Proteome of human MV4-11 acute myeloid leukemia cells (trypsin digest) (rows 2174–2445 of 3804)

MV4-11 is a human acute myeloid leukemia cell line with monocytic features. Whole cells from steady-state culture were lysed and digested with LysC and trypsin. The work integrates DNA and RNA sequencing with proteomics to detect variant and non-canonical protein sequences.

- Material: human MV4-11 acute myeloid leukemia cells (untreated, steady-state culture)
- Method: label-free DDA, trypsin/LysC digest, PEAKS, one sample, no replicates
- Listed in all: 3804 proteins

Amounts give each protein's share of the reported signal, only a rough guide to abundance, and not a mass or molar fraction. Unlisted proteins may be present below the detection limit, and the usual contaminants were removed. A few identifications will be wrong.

ZCCHC3 (Zinc finger CCHC domain-containing protein 3): 22 ppm; SEH1L (Nucleoporin SEH1): 22 ppm; SBDS (Ribosome maturation protein SBDS): 22 ppm; MRPL43 (Large ribosomal subunit protein mL43): 22 ppm; PURB (Transcriptional regulator protein Pur-beta): 22 ppm; RNF185 (E3 ubiquitin-protein ligase RNF185): 22 ppm; MX2 (Interferon-induced GTP-binding protein Mx2): 22 ppm; YTHDC1 (YTH domain-containing protein 1): 22 ppm; STK4 (Serine/threonine-protein kinase 4): 22 ppm; SPEN (Msx2-interacting protein): 22 ppm; PTPN1 (Tyrosine-protein phosphatase non-receptor type 1): 22 ppm; POLR2E (DNA-directed RNA polymerases I, II, and III subunit RPABC1): 22 ppm; KGD4 (Alpha-ketoglutarate dehydrogenase component 4): 22 ppm; OVCA2 (Esterase OVCA2): 22 ppm; QRICH1 (Transcriptional regulator QRICH1): 22 ppm; KMT2A (Histone-lysine N-methyltransferase 2A): 22 ppm; ZMYM4 (Zinc finger MYM-type protein 4): 22 ppm; MRPL45 (Large ribosomal subunit protein mL45): 22 ppm; REEP4 (Receptor expression-enhancing protein 4): 22 ppm.
CHURC1 (Protein Churchill): 22 ppm; NSUN2 (RNA cytosine C(5)-methyltransferase NSUN2): 22 ppm; POLR1G (DNA-directed RNA polymerase I subunit RPA34): 22 ppm; USP8 (Ubiquitin carboxyl-terminal hydrolase 8): 22 ppm; CERS2 (Ceramide synthase 2): 22 ppm; TNPO3 (Transportin-3): 22 ppm; CHCHD1 (Small ribosomal subunit protein mS37): 22 ppm; YBX3 (Y-box-binding protein 3): 22 ppm; DFFA (DNA fragmentation factor subunit alpha): 22 ppm; UBA3 (NEDD8-activating enzyme E1 catalytic subunit): 22 ppm; IL17RA (Interleukin-17 receptor A): 22 ppm; POLR2L (DNA-directed RNA polymerases I, II, and III subunit RPABC5): 22 ppm; ANKRD13A (Ankyrin repeat domain-containing protein 13A): 22 ppm; PHF6 (PHD finger protein 6): 22 ppm; NFU1 (NFU1 iron-sulfur cluster scaffold homolog, mitochondrial): 21 ppm; PDS5B (Sister chromatid cohesion protein PDS5 homolog B): 21 ppm; SCAF4 (SR-related and CTD-associated factor 4): 21 ppm; BCL2L13 (Bcl-2-like protein 13): 21 ppm; AARS2 (Alanine--tRNA ligase, mitochondrial): 21 ppm.
UBL4A (Ubiquitin-like protein 4A): 21 ppm; SUZ12 (Polycomb protein SUZ12): 21 ppm; KRHB2_HUMAN: 21 ppm; TAF10 (Transcription initiation factor TFIID subunit 10): 21 ppm; CARD9 (Caspase recruitment domain-containing protein 9): 21 ppm; CORO7 (Coronin-7): 21 ppm; MRPS17 (Small ribosomal subunit protein uS17m): 21 ppm; NHP2 (H/ACA ribonucleoprotein complex subunit 2): 21 ppm; UFD1 (Ubiquitin recognition factor in ER-associated degradation protein 1): 21 ppm; TRIP12 (E3 ubiquitin-protein ligase TRIP12): 21 ppm; IFI35 (Interferon-induced 35 kDa protein): 21 ppm; GNB4 (Guanine nucleotide-binding protein subunit beta-4): 21 ppm; EIF2B3 (Translation initiation factor eIF2B subunit gamma): 21 ppm; CMTM6 (CKLF-like MARVEL transmembrane domain-containing protein 6): 21 ppm; PRPF38A (Pre-mRNA-splicing factor 38A): 21 ppm; RPTOR (Regulatory-associated protein of mTOR): 21 ppm; STUB1 (E3 ubiquitin-protein ligase CHIP): 21 ppm; POLE4 (DNA polymerase epsilon subunit 4): 21 ppm; NUDT3 (Diphosphoinositol polyphosphate phosphohydrolase 1): 21 ppm.
KBTBD11 (Kelch repeat and BTB domain-containing protein 11): 21 ppm; SUPV3L1 (ATP-dependent RNA helicase SUPV3L1, mitochondrial): 21 ppm; ELP1 (Elongator complex protein 1): 21 ppm; MRRF (Ribosome-recycling factor, mitochondrial): 21 ppm; MRPS22 (Small ribosomal subunit protein mS22): 21 ppm; KIAA0930 (Uncharacterized protein KIAA0930): 21 ppm; KIFC1 (Kinesin-like protein KIFC1): 21 ppm; STAG2 (Cohesin subunit SA-2): 21 ppm; MRPL9 (Large ribosomal subunit protein bL9m): 21 ppm; TMED5 (Transmembrane emp24 domain-containing protein 5): 21 ppm; CCS (Copper chaperone for superoxide dismutase): 21 ppm; UQCRQ (Cytochrome b-c1 complex subunit 8): 21 ppm; NDUFA3 (NADH dehydrogenase [ubiquinone] 1 alpha subcomplex subunit 3): 20 ppm; LRRC40 (Leucine-rich repeat-containing protein 40): 20 ppm; ATRN (Attractin): 20 ppm; MAK16 (Protein MAK16 homolog): 20 ppm; AFG2A (ATPase family gene 2 protein homolog A): 20 ppm; TNFAIP2 (Tumor necrosis factor alpha-induced protein 2): 20 ppm; TIMELESS (Protein timeless homolog): 20 ppm.
SIGMAR1 (Sigma non-opioid intracellular receptor 1): 20 ppm; UTP15 (U3 small nucleolar RNA-associated protein 15 homolog): 20 ppm; NOB1 (RNA-binding protein NOB1): 20 ppm; TESC (Calcineurin B homologous protein 3): 20 ppm; GOLT1B (Vesicle transport protein GOT1B): 20 ppm; UTRN (Utrophin): 20 ppm; PTCD3 (Small ribosomal subunit protein mS39): 20 ppm; H2AX (Histone H2AX): 20 ppm; SLC38A1 (Sodium-coupled neutral amino acid symporter 1): 20 ppm; PCYOX1 (Prenylcysteine oxidase 1): 20 ppm; RHOT2 (Mitochondrial Rho GTPase 2): 20 ppm; ADCY7 (Adenylate cyclase type 7): 20 ppm; WDR70 (WD repeat-containing protein 70): 20 ppm; QPCTL (Glutaminyl-peptide cyclotransferase-like protein): 20 ppm; ABRACL (Costars family protein ABRACL): 20 ppm; RIOX2 (Ribosomal oxygenase 2): 20 ppm; GEMIN4 (Gem-associated protein 4): 20 ppm; MGRN1 (E3 ubiquitin-protein ligase MGRN1): 20 ppm; STK26 (Serine/threonine-protein kinase 26): 20 ppm.
VPS4A (Vacuolar protein sorting-associated protein 4A): 20 ppm; ZNF668 (Zinc finger protein 668): 20 ppm; RSU1 (Ras suppressor protein 1): 20 ppm; MPHOSPH10 (U3 small nucleolar ribonucleoprotein protein MPP10): 20 ppm; DNAJC13 (DnaJ homolog subfamily C member 13): 20 ppm; NUCB1 (Nucleobindin-1): 20 ppm; NCDN (Neurochondrin): 20 ppm; PPP3R1 (Calcineurin subunit B type 1): 20 ppm; VPS16 (Vacuolar protein sorting-associated protein 16 homolog): 20 ppm; DENND10 (DENN domain-containing protein 10): 20 ppm; RTCA (RNA 3'-terminal phosphate cyclase): 20 ppm; TRIM24 (Transcription intermediary factor 1-alpha): 20 ppm; LDAH (Lipid droplet-associated hydrolase): 20 ppm; AAMP (Angio-associated migratory cell protein): 20 ppm; NCAPH (Condensin complex subunit 2): 20 ppm; PPIL1 (Peptidyl-prolyl cis-trans isomerase-like 1): 20 ppm; IVL (Involucrin): 20 ppm; CEP131 (Centrosomal protein of 131 kDa): 20 ppm; CHMP1A (Charged multivesicular body protein 1a): 20 ppm.
WASHC5 (WASH complex subunit 5): 20 ppm; GALM (Galactose mutarotase): 19 ppm; ATG7 (Ubiquitin-like modifier-activating enzyme ATG7): 19 ppm; SCLY (Selenocysteine lyase): 19 ppm; PRKAA1 (5'-AMP-activated protein kinase catalytic subunit alpha-1): 19 ppm; PRKRA (Interferon-inducible double-stranded RNA-dependent protein kinase activator A): 19 ppm; USP9X (Ubiquitin carboxyl-terminal hydrolase 9X): 19 ppm; DHX29 (ATP-dependent RNA helicase DHX29): 19 ppm; BICD2 (Protein bicaudal D homolog 2): 19 ppm; BCAS3 (BCAS3 microtubule associated cell migration factor): 19 ppm; NDUFAB1 (Acyl carrier protein, mitochondrial): 19 ppm; HPF1 (Histone PARylation factor 1): 19 ppm; AHCYL1 (S-adenosylhomocysteine hydrolase-like protein 1): 19 ppm; NDUFA2 (NADH dehydrogenase [ubiquinone] 1 alpha subcomplex subunit 2): 19 ppm; FLII (Protein flightless-1 homolog): 19 ppm; BRIX1 (Ribosome biogenesis protein BRX1 homolog): 19 ppm; ECSIT (Evolutionarily conserved signaling intermediate in Toll pathway, mitochondrial): 19 ppm; DDX39A (ATP-dependent RNA helicase DDX39A): 19 ppm; GMDS (GDP-mannose 4,6 dehydratase): 19 ppm.
SLC7A6 (Y+L amino acid transporter 2): 19 ppm; KIF2C (Kinesin-like protein KIF2C): 19 ppm; NFKB1 (Nuclear factor NF-kappa-B p105 subunit): 19 ppm; LYRM4 (LYR motif-containing protein 4): 19 ppm; SLC25A24 (Mitochondrial adenyl nucleotide antiporter SLC25A24): 19 ppm; PHAX (Phosphorylated adapter RNA export protein): 19 ppm; CSTF1 (Cleavage stimulation factor subunit 1): 19 ppm; H2AC21 (Histone H2A type 2-B): 19 ppm; WDR82 (WD repeat-containing protein 82): 19 ppm; ADAM17 (Disintegrin and metalloproteinase domain-containing protein 17): 19 ppm; SUGP1 (SURP and G-patch domain-containing protein 1): 19 ppm; CAPN7 (Calpain-7): 19 ppm; ASH2L (Set1/Ash2 histone methyltransferase complex subunit ASH2): 19 ppm; BRCC3 (Lys-63-specific deubiquitinase BRCC36): 19 ppm; UHRF2 (E3 ubiquitin-protein ligase UHRF2): 19 ppm; SYPL1 (Synaptophysin-like protein 1): 19 ppm; NUP37 (Nucleoporin Nup37): 19 ppm; FAHD1 (Oxaloacetate tautomerase FAHD1, mitochondrial): 19 ppm; MED21 (Mediator of RNA polymerase II transcription subunit 21): 19 ppm.
RNF126 (E3 ubiquitin-protein ligase RNF126): 19 ppm; NFYB (Nuclear transcription factor Y subunit beta): 19 ppm; FLOT2 (Flotillin-2): 18 ppm; RAB32 (Ras-related protein Rab-32): 18 ppm; FCER1G (High affinity immunoglobulin epsilon receptor subunit gamma): 18 ppm; ATG13 (Autophagy-related protein 13): 18 ppm; CFAP20 (Cilia- and flagella-associated protein 20): 18 ppm; MRPL30 (Large ribosomal subunit protein uL30m): 18 ppm; METTL15 (12S rRNA N(4)-cytidine methyltransferase METTL15): 18 ppm; TRMT112 (Multifunctional methyltransferase subunit TRM112-like protein): 18 ppm; RNASEH1 (Ribonuclease H1): 18 ppm; NUDT15 (Nucleotide triphosphate diphosphatase NUDT15): 18 ppm; ARMT1 (Damage-control phosphatase ARMT1): 18 ppm; MIPEP (Mitochondrial intermediate peptidase): 18 ppm; CWC27 (Spliceosome-associated protein CWC27 homolog): 18 ppm; LRRC8D (Volume-regulated anion channel subunit LRRC8D): 18 ppm; PLXDC2 (Plexin domain-containing protein 2): 18 ppm; BRK1 (Protein BRICK1): 18 ppm; WDFY1 (WD repeat and FYVE domain-containing protein 1): 18 ppm.
HEXA (Beta-hexosaminidase subunit alpha): 18 ppm; K1H6_HUMAN: 18 ppm; UBE2S (Ubiquitin-conjugating enzyme E2 S): 18 ppm; TBC1D9B (TBC1 domain family member 9B): 18 ppm; C8orf82 (UPF0598 protein C8orf82): 18 ppm; MORF4L1 (Mortality factor 4-like protein 1): 18 ppm; ACBD3 (Golgi resident protein GCP60): 18 ppm; GTF2E2 (Transcription initiation factor IIE subunit beta): 18 ppm; MRPS18B (Small ribosomal subunit protein mS40): 18 ppm; EMC3 (ER membrane protein complex subunit 3): 18 ppm; TRMT61A (tRNA (adenine(58)-N(1))-methyltransferase catalytic subunit TRMT61A): 18 ppm; MRPL10 (Large ribosomal subunit protein uL10m): 18 ppm; UBE2T (Ubiquitin-conjugating enzyme E2 T): 18 ppm; WDR46 (WD repeat-containing protein 46): 18 ppm; PATL1 (Protein PAT1 homolog 1): 18 ppm; SS18 (Protein SSXT): 18 ppm; PITPNA (Phosphatidylinositol transfer protein alpha isoform): 18 ppm; DDA1 (DET1- and DDB1-associated protein 1): 18 ppm; EZH2 (Histone-lysine N-methyltransferase EZH2): 18 ppm.
HMGCLL1 (3-hydroxy-3-methylglutaryl-CoA lyase, cytoplasmic): 18 ppm; HEATR3 (HEAT repeat-containing protein 3): 18 ppm; C11orf54 (Ester hydrolase C11orf54): 18 ppm; LAT2 (Linker for activation of T-cells family member 2): 18 ppm; ZNF622 (Cytoplasmic 60S subunit biogenesis factor ZNF622): 18 ppm; TOR4A (Torsin-4A): 18 ppm; SAR1A (Small COPII coat GTPase SAR1A): 18 ppm; YME1L1 (ATP-dependent zinc metalloprotease YME1L1): 18 ppm; ALG5 (Dolichyl-phosphate beta-glucosyltransferase): 18 ppm; SOD2 (Superoxide dismutase [Mn], mitochondrial): 18 ppm; SETDB1 (Histone-lysine N-methyltransferase SETDB1): 17 ppm; ARFGEF2 (Brefeldin A-inhibited guanine nucleotide-exchange protein 2): 17 ppm; UBFD1 (Ubiquitin domain-containing protein UBFD1): 17 ppm; SPART (Spartin): 17 ppm; PAFAH1B2 (Platelet-activating factor acetylhydrolase IB subunit alpha2): 17 ppm; EXOSC1 (Exosome complex component CSL4): 17 ppm; ATP2B1 (Plasma membrane calcium-transporting ATPase 1): 17 ppm; MRPL46 (Large ribosomal subunit protein mL46): 17 ppm; CARD8 (Caspase recruitment domain-containing protein 8): 17 ppm.
EIF4ENIF1 (Eukaryotic translation initiation factor 4E transporter): 17 ppm; TACO1 (Translational activator of cytochrome c oxidase 1): 17 ppm; ST14 (Suppressor of tumorigenicity 14 protein): 17 ppm; DDX55 (ATP-dependent RNA helicase DDX55): 17 ppm; PI4KA (Phosphatidylinositol 4-kinase alpha): 17 ppm; MRPS14 (Small ribosomal subunit protein uS14m): 17 ppm; LANCL1 (Glutathione S-transferase LANCL1): 17 ppm; AAAS (Aladin): 17 ppm; CNBP (CCHC-type zinc finger nucleic acid binding protein): 17 ppm; CRYZL1 (Quinone oxidoreductase-like protein 1): 17 ppm; PPIG (Peptidyl-prolyl cis-trans isomerase G): 17 ppm; IRF5 (Interferon regulatory factor 5): 17 ppm; PINX1 (PIN2/TERF1-interacting telomerase inhibitor 1): 17 ppm; ELMO1 (Engulfment and cell motility protein 1): 17 ppm; HDLBP (Vigilin): 17 ppm; MAPKAPK3 (MAP kinase-activated protein kinase 3): 17 ppm; UBLCP1 (Ubiquitin-like domain-containing CTD phosphatase 1): 17 ppm; DIDO1 (Death-inducer obliterator 1): 17 ppm; HAGH (Hydroxyacylglutathione hydrolase, mitochondrial): 17 ppm.
RCN1 (Reticulocalbin-1): 17 ppm; PREX1 (Phosphatidylinositol 3,4,5-trisphosphate-dependent Rac exchanger 1 protein): 17 ppm; DHRS7 (Dehydrogenase/reductase SDR family member 7): 17 ppm; LARP4 (La-related protein 4): 17 ppm; MRPL20 (Large ribosomal subunit protein bL20m): 17 ppm; CDK2 (Cyclin-dependent kinase 2): 17 ppm; TXLNG (Gamma-taxilin): 17 ppm; PRR12 (Proline-rich protein 12): 17 ppm; WAPL (Wings apart-like protein homolog): 17 ppm; LAMP5 (Lysosome-associated membrane glycoprotein 5): 17 ppm; MRPS15 (Small ribosomal subunit protein uS15m): 17 ppm; TDRD3 (Tudor domain-containing protein 3): 17 ppm; UQCRFS1 (Cytochrome b-c1 complex subunit Rieske, mitochondrial): 17 ppm; LPCAT1 (Lysophosphatidylcholine acyltransferase 1): 17 ppm; DTD1 (D-aminoacyl-tRNA deacylase 1): 17 ppm; HLA-DPB1 (HLA class II histocompatibility antigen, DP beta 1 chain): 17 ppm; ISOC2 (Isochorismatase domain-containing protein 2): 17 ppm; FTL (Ferritin light chain): 17 ppm; RPAP1 (RNA polymerase II-associated protein 1): 17 ppm.
ZNF865 (Zinc finger protein 865): 17 ppm; DNAJC19 (Mitochondrial import inner membrane translocase subunit TIM14): 17 ppm; DRG2 (Developmentally-regulated GTP-binding protein 2): 17 ppm; TRAF3IP3 (TRAF3-interacting JNK-activating modulator): 17 ppm; SCAMP1 (Secretory carrier-associated membrane protein 1): 17 ppm; CCDC117 (Coiled-coil domain-containing protein 117): 17 ppm; ELMO2 (Engulfment and cell motility protein 2): 17 ppm; ABHD11 (sn-1-specific diacylglycerol lipase ABHD11): 17 ppm; USP47 (Ubiquitin carboxyl-terminal hydrolase 47): 17 ppm; STAT3 (Signal transducer and activator of transcription 3): 17 ppm; KIF4A (Chromosome-associated kinesin KIF4A): 16 ppm; FDFT1 (Squalene synthase): 16 ppm; MRPS31 (Small ribosomal subunit protein mS31): 16 ppm; RREB1 (Ras-responsive element-binding protein 1): 16 ppm; UAP1 (UDP-N-acetylhexosamine pyrophosphorylase): 16 ppm; UBQLN4 (Ubiquilin-4): 16 ppm; DYNLRB1 (Dynein light chain roadblock-type 1): 16 ppm; TRAPPC8 (Trafficking protein particle complex subunit 8): 16 ppm; IMP3 (U3 small nucleolar ribonucleoprotein protein IMP3): 16 ppm.
PELP1 (Proline-, glutamic acid- and leucine-rich protein 1): 16 ppm; EIF2B5 (Translation initiation factor eIF2B subunit epsilon): 16 ppm; AK6 (Adenylate kinase isoenzyme 6): 16 ppm; NBEAL2 (Neurobeachin-like protein 2): 16 ppm; FHIP2A (FHF complex subunit HOOK interacting protein 2A): 16 ppm; ARHGAP30 (Rho GTPase-activating protein 30): 16 ppm.